**Os02g0816100 (Os02g0816100 protein) in Oryza sativa**

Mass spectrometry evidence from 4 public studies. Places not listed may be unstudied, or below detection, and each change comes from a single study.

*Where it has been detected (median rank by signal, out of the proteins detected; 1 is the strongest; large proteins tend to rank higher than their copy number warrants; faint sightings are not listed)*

* cultured cells | no. 750 of 1900 (1 study)
* shoot (Oryza sativa with Rhizoctonia solani) | no. 2900 of 4300 (1 study)
* shoot | no. 3000 of 4300 (1 study)
* leaf | no. 4100 of 7700 (2 studies, 4100 to 4200)
* seed | no. 4200 of 6000 (1 study)